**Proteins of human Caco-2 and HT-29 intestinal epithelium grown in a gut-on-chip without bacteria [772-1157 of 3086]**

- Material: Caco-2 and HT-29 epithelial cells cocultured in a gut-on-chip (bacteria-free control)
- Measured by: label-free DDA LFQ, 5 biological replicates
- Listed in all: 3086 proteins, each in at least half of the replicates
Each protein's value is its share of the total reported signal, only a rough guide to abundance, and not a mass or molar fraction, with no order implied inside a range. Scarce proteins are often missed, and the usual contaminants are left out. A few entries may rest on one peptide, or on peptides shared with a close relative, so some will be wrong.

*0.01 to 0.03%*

| symbol | protein id | description |
| --- | --- | --- |
| ABCD3 | P28288 | ATP-binding cassette sub-family D member 3 |
| ABHD10 | Q9NUJ1 | Palmitoyl-protein thioesterase ABHD10, mitochondrial |
| ABHD11 | Q8NFV4 | sn-1-specific diacylglycerol lipase ABHD11 |
| ABHD14B | Q96IU4 | Putative protein-lysine deacylase ABHD14B |
| ACADM | P11310 | Medium-chain specific acyl-CoA dehydrogenase, mitochondrial |
| ACADSB | P45954 | Short/branched chain specific acyl-CoA dehydrogenase, mitochondrial |
| ACOT1 | Q86TX2 | Acyl-coenzyme A thioesterase 1 |
| ACOT13 | Q9NPJ3 | Acyl-coenzyme A thioesterase 13 |
| ACOX1 | Q15067 | Peroxisomal acyl-coenzyme A oxidase 1 |
| ACP1 | P24666 | Low molecular weight phosphotyrosine protein phosphatase |
| ACSF2 | Q96CM8 | Medium-chain acyl-CoA ligase ACSF2, mitochondrial |
| ACSL4 | O60488 | Long-chain-fatty-acid--CoA ligase 4 |
| ACSS1 | Q9NUB1 | Acetyl-coenzyme A synthetase 2-like, mitochondrial |
| ACTL8 | Q9H568 | Actin-like protein 8 |
| ACTR1A | P61163 | Alpha-centractin |
| ADAR | P55265 | Double-stranded RNA-specific adenosine deaminase |
| ADD1 | P35611 | Alpha-adducin |
| ADK | P55263 | Adenosine kinase |
| ADSL | P30566 | Adenylosuccinate lyase |
| ADSS2 | P30520 | Adenylosuccinate synthetase isozyme 2 |
| AFG3L2 | Q9Y4W6 | Mitochondrial inner membrane m-AAA protease component AFG3L2 |
| AGMAT | Q9BSE5 | Guanidino acid hydrolase, mitochondrial |
| AHSA1 | O95433 | Activator of 90 kDa heat shock protein ATPase homolog 1 |
| AIMP2 | Q13155 | Aminoacyl tRNA synthase complex-interacting multifunctional protein 2 |
| AK1 | P00568 | Adenylate kinase isoenzyme 1 |
| AK4 | P27144 | Adenylate kinase 4, mitochondrial |
| AKR7A2 | O43488 | Aflatoxin B1 aldehyde reductase member 2 |
| ALDH3A2 | P51648 | Aldehyde dehydrogenase family 3 member A2 |
| ALDH6A1 | Q02252 | Methylmalonate-semialdehyde/malonate-semialdehyde dehydrogenase [acylating], mitochondrial |
| AMACR | Q9UHK6 | Alpha-methylacyl-CoA racemase |
| ANK3 | Q12955 | Ankyrin-3 |
| ANP32B | Q92688 | Acidic leucine-rich nuclear phosphoprotein 32 family member B |
| ANXA13 | P27216 | Annexin A13 |
| ANXA7 | P20073 | Annexin A7 |
| AP1G1 | O43747 | AP-1 complex subunit gamma-1 |
| AP3B1 | O00203 | AP-3 complex subunit beta-1 |
| ARHGEF1 | Q92888 | Rho guanine nucleotide exchange factor 1 |
| ARID3A | Q99856 | AT-rich interactive domain-containing protein 3A |
| ARL1 | P40616 | ADP-ribosylation factor-like protein 1 |
| ARPC2 | O15144 | Actin-related protein 2/3 complex subunit 2 |
| ARPC3 | O15145 | Actin-related protein 2/3 complex subunit 3 |
| ASL | P04424 | Argininosuccinate lyase |
| ASNS | P08243 | Asparagine synthetase [glutamine-hydrolyzing] |
| ASPH | Q12797 | Aspartyl/asparaginyl beta-hydroxylase |
| ATP1B1 | P05026 | Sodium/potassium-transporting ATPase subunit beta-1 |
| ATP2B1 | P20020 | Plasma membrane calcium-transporting ATPase 1 |
| ATP5MG | O75964 | ATP synthase F(0) complex subunit g, mitochondrial |
| BAG6 | P46379 | Large proline-rich protein BAG6 |
| BCAM | P50895 | Basal cell adhesion molecule |
| BCAP31 | P51572 | B-cell receptor-associated protein 31 |
| BCAT2 | O15382 | Branched-chain-amino-acid aminotransferase, mitochondrial |
| BCLAF1 | Q9NYF8 | Bcl-2-associated transcription factor 1 |
| BRIX1 | Q8TDN6 | Ribosome biogenesis protein BRX1 homolog |
| CAMK2D | Q13557 | Calcium/calmodulin-dependent protein kinase type II subunit delta |
| CAPRIN1 | Q14444 | Caprin-1 |
| CARHSP1 | Q9Y2V2 | Calcium-regulated heat-stable protein 1 |
| CAT | P04040 | Catalase |
| CCDC6 | Q16204 | Coiled-coil domain-containing protein 6 |
| CD2AP | Q9Y5K6 | CD2-associated protein |
| CDC37 | Q16543 | Hsp90 co-chaperone Cdc37 |
| CDC42 | P60953 | Cell division control protein 42 homolog |
| CDC5L | Q99459 | Cell division cycle 5-like protein |
| CDV3 | Q9UKY7 | Protein CDV3 homolog |
| CERS2 | Q96G23 | Ceramide synthase 2 |
| CGN | Q9P2M7 | Cingulin |
| CHMP4B | Q9H444 | Charged multivesicular body protein 4b |
| CIRBP | Q14011 | Cold-inducible RNA-binding protein |
| CLNS1A | P54105 | Methylosome subunit pICln |
| CLPTM1L | Q96KA5 | Lipid scramblase CLPTM1L |
| CLUH | O75153 | Clustered mitochondria protein homolog |
| COLGALT1 | Q8NBJ5 | Procollagen galactosyltransferase 1 |
| COMT | P21964 | Catechol O-methyltransferase |
| COPS2 | P61201 | COP9 signalosome complex subunit 2 |
| COPS4 | Q9BT78 | COP9 signalosome complex subunit 4 |
| COPS6 | Q7L5N1 | COP9 signalosome complex subunit 6 |
| COPZ1 | P61923 | Coatomer subunit zeta-1 |
| COX7A2 | P14406 | Cytochrome c oxidase subunit 7A2, mitochondrial |
| CPD | O75976 | Carboxypeptidase D |
| CPSF6 | Q16630 | Cleavage and polyadenylation specificity factor subunit 6 |
| CRK | P46108 | Adapter molecule crk |
| CRYZ | Q08257 | Quinone oxidoreductase |
| CSNK2A2 | P19784 | Casein kinase II subunit alpha' |
| CSNK2B | P67870 | Casein kinase II subunit beta |
| CTNNBL1 | Q8WYA6 | Beta-catenin-like protein 1 |
| CTSA | P10619 | Lysosomal protective protein |
| CUL1 | Q13616 | Cullin-1 |
| CUL2 | Q13617 | Cullin-2 |
| CUL4A | Q13619 | Cullin-4A |
| CYFIP1 | Q7L576 | Cytoplasmic FMR1-interacting protein 1 |
| CYP51A1 | Q16850 | Lanosterol 14-alpha demethylase |
| CYRIB | Q9NUQ9 | CYFIP-related Rac1 interactor B |
| DAD1 | P61803 | Dolichyl-diphosphooligosaccharide--protein glycosyltransferase subunit DAD1 |
| DARS2 | Q6PI48 | Aspartate--tRNA ligase, mitochondrial |
| DBN1 | Q16643 | Drebrin |
| DCTN1 | Q14203 | Dynactin subunit 1 |
| DCTN2 | Q13561 | Dynactin subunit 2 |
| DCXR | Q7Z4W1 | L-xylulose reductase |
| DDAH2 | O95865 | Putative hydrolase DDAH2 |
| DDX19A | Q9NUU7 | ATP-dependent RNA helicase DDX19A |
| DDX27 | Q96GQ7 | Probable ATP-dependent RNA helicase DDX27 |
| DDX46 | Q7L014 | Probable ATP-dependent RNA helicase DDX46 |
| DEK | P35659 | Protein DEK |
| DKC1 | O60832 | H/ACA ribonucleoprotein complex subunit DKC1 |
| DNAJA1 | P31689 | DnaJ homolog subfamily A member 1 |
| DNAJA2 | O60884 | DnaJ homolog subfamily A member 2 |
| DNAJC9 | Q8WXX5 | DnaJ homolog subfamily C member 9 |
| DNM1L | O00429 | Dynamin-1-like protein |
| DNM2 | P50570 | Dynamin-2 |
| DNPEP | Q9ULA0 | Aspartyl aminopeptidase |
| DNPH1 | O43598 | 5-hydroxymethyl-dUMP N-hydrolase |
| DRG1 | Q9Y295 | Developmentally-regulated GTP-binding protein 1 |
| DTYMK | P23919 | Thymidylate kinase |
| EBP | Q15125 | 3-beta-hydroxysteroid-Delta(8),Delta(7)-isomerase |
| ECHDC1 | Q9NTX5 | Ethylmalonyl-CoA decarboxylase |
| ECI1 | P42126 | Enoyl-CoA delta isomerase 1, mitochondrial |
| EDC4 | Q6P2E9 | Enhancer of mRNA-decapping protein 4 |
| EEF1E1 | O43324 | Eukaryotic translation elongation factor 1 epsilon-1 |
| EHHADH | Q08426 | Peroxisomal bifunctional enzyme |
| EIF1 | P41567 | Eukaryotic translation initiation factor 1 |
| EIF2A | Q9BY44 | Eukaryotic translation initiation factor 2A |
| EIF2S1 | P05198 | Eukaryotic translation initiation factor 2 subunit 1 |
| EIF3D | O15371 | Eukaryotic translation initiation factor 3 subunit D |
| EIF3G | O75821 | Eukaryotic translation initiation factor 3 subunit G |
| EIF3I | Q13347 | Eukaryotic translation initiation factor 3 subunit I |
| EIF4A2 | Q14240 | Eukaryotic initiation factor 4A-II |
| EIF4G2 | P78344 | Eukaryotic translation initiation factor 4 gamma 2 |
| EPS8L2 | Q9H6S3 | Epidermal growth factor receptor kinase substrate 8-like protein 2 |
| ERAP1 | Q9NZ08 | Endoplasmic reticulum aminopeptidase 1 |
| ERGIC1 | Q969X5 | Endoplasmic reticulum-Golgi intermediate compartment protein 1 |
| ERH | P84090 | Enhancer of rudimentary homolog |
| ERP44 | Q9BS26 | Endoplasmic reticulum resident protein 44 |
| ESYT1 | Q9BSJ8 | Extended synaptotagmin-1 |
| F11R | Q9Y624 | Junctional adhesion molecule A |
| FAM162A | Q96A26 | Protein FAM162A |
| FBXO2 | Q9UK22 | F-box only protein 2 |
| FKBP2 | P26885 | Peptidyl-prolyl cis-trans isomerase FKBP2 |
| GALE | Q14376 | UDP-glucose 4-epimerase |
| GATD3 | P0DPI2 | Glutamine amidotransferase-like class 1 domain-containing protein 3, mitochondrial |
| GCLC | P48506 | Glutamate--cysteine ligase catalytic subunit |
| GGCT | O75223 | Gamma-glutamylcyclotransferase |
| GLG1 | Q92896 | Golgi apparatus protein 1 |
| GLOD4 | Q9HC38 | Glyoxalase domain-containing protein 4 |
| GMDS | O60547 | GDP-mannose 4,6 dehydratase |
| GNAS | P63092 | Guanine nucleotide-binding protein G(s) subunit alpha isoforms short |
| GNB1 | P62873 | Guanine nucleotide-binding protein G(I)/G(S)/G(T) subunit beta-1 |
| GPC3 | P51654 | Glypican-3 |
| GRHPR | Q9UBQ7 | Glyoxylate reductase/hydroxypyruvate reductase |
| GRSF1 | Q12849 | G-rich sequence factor 1 |
| H1-0 | P07305 | Histone H1.0 |
| HARS1 | P12081 | Histidine--tRNA ligase, cytoplasmic |
| HAT1 | O14929 | Histone acetyltransferase type B catalytic subunit |
| HCFC1 | P51610 | Host cell factor 1 |
| HDAC1 | Q13547 | Histone deacetylase 1 |
| HDHD5 | Q9BXW7 | Haloacid dehalogenase-like hydrolase domain-containing 5 |
| HEATR1 | Q9H583 | HEAT repeat-containing protein 1 |
| HEXA | P06865 | Beta-hexosaminidase subunit alpha |
| HIBCH | Q6NVY1 | 3-hydroxyisobutyryl-CoA hydrolase, mitochondrial |
| HINT2 | Q9BX68 | Adenosine 5'-monophosphoramidase HINT2 |
| HLA-A | P04439 | HLA class I histocompatibility antigen, A alpha chain |
| HMOX2 | P30519 | Heme oxygenase 2 |
| HNRNPUL1 | Q9BUJ2 | Heterogeneous nuclear ribonucleoprotein U-like protein 1 |
| HP1BP3 | Q5SSJ5 | Heterochromatin protein 1-binding protein 3 |
| HSD17B11 | Q8NBQ5 | Estradiol 17-beta-dehydrogenase 11 |
| HSPG2 | P98160 | Basement membrane-specific heparan sulfate proteoglycan core protein |
| IDE | P14735 | Insulin-degrading enzyme |
| IDH3B | O43837 | Isocitrate dehydrogenase [NAD] subunit beta, mitochondrial |
| IGF2BP2 | Q9Y6M1 | Insulin-like growth factor 2 mRNA-binding protein 2 |
| ITGB1 | P05556 | Integrin beta-1 |
| ITPR3 | Q14573 | Inositol 1,4,5-trisphosphate-gated calcium channel ITPR3 |
| JPT2 | Q9H910 | Jupiter microtubule associated homolog 2 |
| KIAA1217 | Q5T5P2 | Sickle tail protein homolog |
| KLC4 | Q9NSK0 | Kinesin light chain 4 |
| KPNA3 | O00505 | Importin subunit alpha-4 |
| LACTB2 | Q53H82 | Endoribonuclease LACTB2 |
| LAMA5 | O15230 | Laminin subunit alpha-5 |
| LBR | Q14739 | Delta(14)-sterol reductase LBR |
| LETM1 | O95202 | Mitochondrial proton/calcium exchanger protein |
| LGALS3BP | Q08380 | Galectin-3-binding protein |
| LMNB2 | Q03252 | Lamin-B2 |
| LPCAT3 | Q6P1A2 | Lysophospholipid acyltransferase 5 |
| LPP | Q93052 | Lipoma-preferred partner |
| LRRC47 | Q8N1G4 | Leucine-rich repeat-containing protein 47 |
| MAGOHB | Q96A72 | Protein mago nashi homolog 2 |
| MCCC2 | Q9HCC0 | Methylcrotonoyl-CoA carboxylase beta chain, mitochondrial |
| MCTS1 | Q9ULC4 | Malignant T-cell-amplified sequence 1 |
| MGST1 | P10620 | Microsomal glutathione S-transferase 1 |
| MIX23 | Q4VC31 | Protein MIX23 |
| MLEC | Q14165 | Malectin |
| MSH2 | P43246 | DNA mismatch repair protein Msh2 |
| MSH6 | P52701 | DNA mismatch repair protein Msh6 |
| MTREX | P42285 | Exosome RNA helicase MTR4 |
| MVP | Q14764 | Major vault protein |
| MYBBP1A | Q9BQG0 | Myb-binding protein 1A |
| NAA15 | Q9BXJ9 | N-alpha-acetyltransferase 15, NatA auxiliary subunit |
| NANS | Q9NR45 | N-acetylneuraminate-9-phosphate synthase |
| NAT10 | Q9H0A0 | RNA cytidine acetyltransferase |
| NAXE | Q8NCW5 | NAD(P)H-hydrate epimerase |
| NCAPD2 | Q15021 | Condensin complex subunit 1 |
| NCBP1 | Q09161 | Nuclear cap-binding protein subunit 1 |
| NDUFS1 | P28331 | NADH-ubiquinone oxidoreductase 75 kDa subunit, mitochondrial |
| NDUFS3 | O75489 | NADH dehydrogenase [ubiquinone] iron-sulfur protein 3, mitochondrial |
| NIT2 | Q9NQR4 | Omega-amidase NIT2 |
| NLN | Q9BYT8 | Neurolysin, mitochondrial |
| NMT1 | P30419 | Glycylpeptide N-tetradecanoyltransferase 1 |
| NOP2 | P46087 | 28S rRNA (cytosine(4447)-C(5))-methyltransferase |
| NSFL1C | Q9UNZ2 | NSFL1 cofactor p47 |
| NUDT5 | Q9UKK9 | ADP-sugar pyrophosphatase |
| NUP133 | Q8WUM0 | Nuclear pore complex protein Nup133 |
| NUP155 | O75694 | Nuclear pore complex protein Nup155 |
| NUP205 | Q92621 | Nuclear pore complex protein Nup205 |
| NUP98 | P52948 | Nuclear pore complex protein Nup98-Nup96 |
| OSBP | P22059 | Oxysterol-binding protein 1 |
| P4HA1 | P13674 | Prolyl 4-hydroxylase subunit alpha-1 |
| PAK1 | Q13153 | Serine/threonine-protein kinase PAK 1 |
| PCMT1 | P22061 | Protein-L-isoaspartate(D-aspartate) O-methyltransferase |
| PDAP1 | Q13442 | 28 kDa heat- and acid-stable phosphoprotein |
| PDCD10 | Q9BUL8 | Programmed cell death protein 10 |
| PDCD4 | Q53EL6 | Programmed cell death protein 4 |
| PDLIM5 | Q96HC4 | PDZ and LIM domain protein 5 |
| PDXDC1 | Q6P996 | Pyridoxal-dependent decarboxylase domain-containing protein 1 |
| PDXK | O00764 | Pyridoxal kinase |
| PDZK1 | Q5T2W1 | Na(+)/H(+) exchange regulatory cofactor NHE-RF3 |
| PEPD | P12955 | Xaa-Pro dipeptidase |
| PFAS | O15067 | Phosphoribosylformylglycinamidine synthase |
| PGRMC1 | O00264 | Membrane-associated progesterone receptor component 1 |
| PICALM | Q13492 | Phosphatidylinositol-binding clathrin assembly protein |
| PKP2 | Q99959 | Plakophilin-2 |
| PLS1 | Q14651 | Plastin-1 |
| PMPCA | Q10713 | Mitochondrial-processing peptidase subunit alpha |
| PNN | Q9H307 | Pinin |
| PNPT1 | Q8TCS8 | Polyribonucleotide nucleotidyltransferase 1, mitochondrial |
| POF1B | Q8WVV4 | Protein POF1B |
| POFUT1 | Q9H488 | GDP-fucose protein O-fucosyltransferase 1 |
| POGLUT3 | Q7Z4H8 | Protein O-glucosyltransferase 3 |
| POLDIP2 | Q9Y2S7 | Polymerase delta-interacting protein 2 |
| POLR2B | P30876 | DNA-directed RNA polymerase II subunit RPB2 |
| PON2 | Q15165 | Serum paraoxonase/arylesterase 2 |
| PPA2 | Q9H2U2 | Inorganic pyrophosphatase 2, mitochondrial |
| PPP1R7 | Q15435 | Protein phosphatase 1 regulatory subunit 7 |
| PPP2CA | P67775 | Serine/threonine-protein phosphatase 2A catalytic subunit alpha isoform |
| PPP2R2A | P63151 | Serine/threonine-protein phosphatase 2A 55 kDa regulatory subunit B alpha isoform |
| PPP5C | P53041 | Serine/threonine-protein phosphatase 5 |
| PPP6R3 | Q5H9R7 | Serine/threonine-protein phosphatase 6 regulatory subunit 3 |
| PRKAR2A | P13861 | cAMP-dependent protein kinase type II-alpha regulatory subunit |
| PRMT5 | O14744 | Protein arginine N-methyltransferase 5 |
| PRPF6 | O94906 | Pre-mRNA-processing factor 6 |
| PRPS2 | P11908 | Ribose-phosphate pyrophosphokinase 2 |
| PRXL2A | Q9BRX8 | Peroxiredoxin-like 2A |
| PSAT1 | Q9Y617 | Phosphoserine aminotransferase |
| PSMB2 | P49721 | Proteasome subunit beta type-2 |
| PSMB5 | P28074 | Proteasome subunit beta type-5 |
| PSMB6 | P28072 | Proteasome subunit beta type-6 |
| PSMB7 | Q99436 | Proteasome subunit beta type-7 |
| PSMD14 | O00487 | 26S proteasome non-ATPase regulatory subunit 14 |
| PSMD4 | P55036 | 26S proteasome non-ATPase regulatory subunit 4 |
| PSMD8 | P48556 | 26S proteasome non-ATPase regulatory subunit 8 |
| PTGES2 | Q9H7Z7 | Prostaglandin E synthase 2 |
| PTGES3 | Q15185 | Prostaglandin E synthase 3 |
| PTMA | P06454 | Prothymosin alpha |
| PTPA | Q15257 | Serine/threonine-protein phosphatase 2A activator |
| PTPN1 | P18031 | Tyrosine-protein phosphatase non-receptor type 1 |
| PYCR1 | P32322 | Pyrroline-5-carboxylate reductase 1, mitochondrial |
| QDPR | P09417 | Dihydropteridine reductase |
| QPRT | Q15274 | Nicotinate-nucleotide pyrophosphorylase [carboxylating] |
| RAB10 | P61026 | Ras-related protein Rab-10 |
| RAB18 | Q9NP72 | Ras-related protein Rab-18 |
| RAB1B | Q9H0U4 | Ras-related protein Rab-1B |
| RAD50 | Q92878 | DNA repair protein RAD50 |
| RALB | P11234 | Ras-related protein Ral-B |
| RANGAP1 | P46060 | Ran GTPase-activating protein 1 |
| RAP1B | P61224 | Ras-related protein Rap-1b |
| RBBP7 | Q16576 | Histone-binding protein RBBP7 |
| RBM3 | P98179 | RNA-binding protein 3 |
| RBM39 | Q14498 | RNA-binding protein 39 |
| RBM4 | Q9BWF3 | RNA-binding protein 4 |
| RBM8A | Q9Y5S9 | RNA-binding protein 8A |
| RCC1 | P18754 | Regulator of chromosome condensation |
| RCC2 | Q9P258 | Protein RCC2 |
| RDX | P35241 | Radixin |
| RECQL | P46063 | ATP-dependent DNA helicase Q1 |
| RNH1 | P13489 | Ribonuclease inhibitor |
| RPL13A | P40429 | Large ribosomal subunit protein uL13 |
| RPL18A | Q02543 | Large ribosomal subunit protein eL20 |
| RPL26L1 | Q9UNX3 | Ribosomal protein uL24-like |
| RPL28 | P46779 | Large ribosomal subunit protein eL28 |
| RPL30 | P62888 | Large ribosomal subunit protein eL30 |
| RPL36 | Q9Y3U8 | Large ribosomal subunit protein eL36 |
| RPL37A | P61513 | Large ribosomal subunit protein eL43 |
| RPL38 | P63173 | Large ribosomal subunit protein eL38 |
| RPS11 | P62280 | Small ribosomal subunit protein uS17 |
| RPS15 | P62841 | Small ribosomal subunit protein uS19 |
| RPS21 | P63220 | Small ribosomal subunit protein eS21 |
| RPS23 | P62266 | Small ribosomal subunit protein uS12 |
| RPS26 | P62854 | Small ribosomal subunit protein eS26 |
| RPS27L | Q71UM5 | Ribosomal protein eS27-like |
| RPS5 | P46782 | Small ribosomal subunit protein uS7 |
| RRM1 | P23921 | Ribonucleoside-diphosphate reductase large subunit |
| RRP12 | Q5JTH9 | RRP12-like protein |
| RTRAF | Q9Y224 | RNA transcription, translation and transport factor protein |
| SAMM50 | Q9Y512 | Sorting and assembly machinery component 50 homolog |
| SBDS | Q9Y3A5 | Ribosome maturation protein SBDS |
| SCARB2 | Q14108 | Lysosome membrane protein 2 |
| SCFD1 | Q8WVM8 | Sec1 family domain-containing protein 1 |
| SCRN2 | Q96FV2 | Secernin-2 |
| SEC13 | P55735 | Protein SEC13 homolog |
| SEC23IP | Q9Y6Y8 | SEC23-interacting protein |
| SEC24A | O95486 | Protein transport protein Sec24A |
| SEC24C | P53992 | Protein transport protein Sec24C |
| SEPHS1 | P49903 | Selenide, water dikinase 1 |
| SERBP1 | Q8NC51 | SERPINE1 mRNA-binding protein 1 |
| SF1 | Q15637 | Splicing factor 1 |
| SF3A3 | Q12874 | Splicing factor 3A subunit 3 |
| SFN | P31947 | 14-3-3 protein sigma |
| SFXN3 | Q9BWM7 | Sideroflexin-3 |
| SGPL1 | O95470 | Sphingosine-1-phosphate lyase 1 |
| SHMT1 | P34896 | Serine hydroxymethyltransferase, cytosolic |
| SKP1 | P63208 | S-phase kinase-associated protein 1 |
| SLC1A5 | Q15758 | Neutral amino acid transporter B(0) |
| SLC25A11 | Q02978 | Mitochondrial 2-oxoglutarate/malate carrier protein |
| SMAP | O00193 | Small acidic protein |
| SMC2 | O95347 | Structural maintenance of chromosomes protein 2 |
| SMC4 | Q9NTJ3 | Structural maintenance of chromosomes protein 4 |
| SMS | P52788 | Spermine synthase |
| SMU1 | Q2TAY7 | WD40 repeat-containing protein SMU1 |
| SNRNP70 | P08621 | U1 small nuclear ribonucleoprotein 70 kDa |
| SNRPA1 | P09661 | U2 small nuclear ribonucleoprotein A' |
| SNRPD2 | P62316 | Small nuclear ribonucleoprotein Sm D2 |
| SNRPN | P63162 | Small nuclear ribonucleoprotein-associated protein N |
| SNX5 | Q9Y5X3 | Sorting nexin-5 |
| SQOR | Q9Y6N5 | Sulfide:quinone oxidoreductase, mitochondrial |
| SRM | P19623 | Spermidine synthase |
| SRP72 | O76094 | Signal recognition particle subunit SRP72 |
| SRP9 | P49458 | Signal recognition particle 9 kDa protein |
| SRPRB | Q9Y5M8 | Signal recognition particle receptor subunit beta |
| SRRM2 | Q9UQ35 | Serine/arginine repetitive matrix protein 2 |
| SSR1 | P43307 | Translocon-associated protein subunit alpha |
| STK26 | Q9P289 | Serine/threonine-protein kinase 26 |
| STMN1 | P16949 | Stathmin |
| SUCLA2 | Q9P2R7 | Succinate--CoA ligase [ADP-forming] subunit beta, mitochondrial |
| SUCLG1 | P53597 | Succinate--CoA ligase [ADP/GDP-forming] subunit alpha, mitochondrial |
| SUPT5H | O00267 | Transcription elongation factor SPT5 |
| SUPT6H | Q7KZ85 | Transcription elongation factor SPT6 |
| TARDBP | Q13148 | TAR DNA-binding protein 43 |
| TBRG4 | Q969Z0 | FAST kinase domain-containing protein 4 |
| TECR | Q9NZ01 | Very-long-chain enoyl-CoA reductase |
| TIMM44 | O43615 | Mitochondrial import inner membrane translocase subunit TIM44 |
| TIMM50 | Q3ZCQ8 | Mitochondrial import inner membrane translocase subunit TIM50 |
| TKFC | Q3LXA3 | Triokinase/FMN cyclase |
| TM9SF3 | Q9HD45 | Transmembrane 9 superfamily member 3 |
| TMED2 | Q15363 | Transmembrane emp24 domain-containing protein 2 |
| TMEM97 | Q5BJF2 | Sigma intracellular receptor 2 |
| TMOD3 | Q9NYL9 | Tropomodulin-3 |
| TMT1B | Q6UX53 | Thiol S-methyltransferase TMT1B |
| TOMM34 | Q15785 | Mitochondrial import receptor subunit TOM34 |
| TOMM70 | O94826 | Mitochondrial import receptor subunit TOM70 |
| TPP1 | O14773 | Tripeptidyl-peptidase 1 |
| TPP2 | P29144 | Tripeptidyl-peptidase 2 |
| TRA2B | P62995 | Transformer-2 protein homolog beta |
| TRMT10C | Q7L0Y3 | tRNA methyltransferase 10 homolog C |
| TRMT112 | Q9UI30 | Multifunctional methyltransferase subunit TRM112-like protein |
| TSFM | P43897 | Elongation factor Ts, mitochondrial |
| TSNAX | Q99598 | Translin-associated protein X |
| TUBG1 | P23258 | Tubulin gamma-1 chain |
| TWF1 | Q12792 | Twinfilin-1 |
| TXNDC12 | O95881 | Thioredoxin domain-containing protein 12 |
| TXNL1 | O43396 | Thioredoxin-like protein 1 |
| U2AF1 | Q01081 | Splicing factor U2AF 35 kDa subunit |
| U2SURP | O15042 | U2 snRNP-associated SURP motif-containing protein |
| UBAP2L | Q14157 | Ubiquitin-associated protein 2-like |
| UBE2K | P61086 | Ubiquitin-conjugating enzyme E2 K |
| UBE2V2 | Q15819 | Ubiquitin-conjugating enzyme E2 variant 2 |
| UBE4A | Q14139 | Ubiquitin conjugation factor E4 A |
| UBR4 | Q5T4S7 | E3 ubiquitin-protein ligase UBR4 |
| UCHL3 | P15374 | Ubiquitin carboxyl-terminal hydrolase isozyme L3 |
| UQCRFS1 | P47985 | Cytochrome b-c1 complex subunit Rieske, mitochondrial |
| USO1 | O60763 | General vesicular transport factor p115 |
| USP39 | Q53GS9 | Ubiquitin carboxyl-terminal hydrolase 39 |
| VAPA | Q9P0L0 | Vesicle-associated membrane protein-associated protein A |
| VDAC3 | Q9Y277 | Non-selective voltage-gated ion channel VDAC3 |
| VPS26A | O75436 | Vacuolar protein sorting-associated protein 26A |
| WDR12 | Q9GZL7 | Ribosome biogenesis protein WDR12 |
| XPNPEP1 | Q9NQW7 | Xaa-Pro aminopeptidase 1 |
| XPO4 | Q9C0E2 | Exportin-4 |
| XPO5 | Q9HAV4 | Exportin-5 |
| XRN2 | Q9H0D6 | 5'-3' exoribonuclease 2 |
| YARS2 | Q9Y2Z4 | Tyrosine--tRNA ligase, mitochondrial |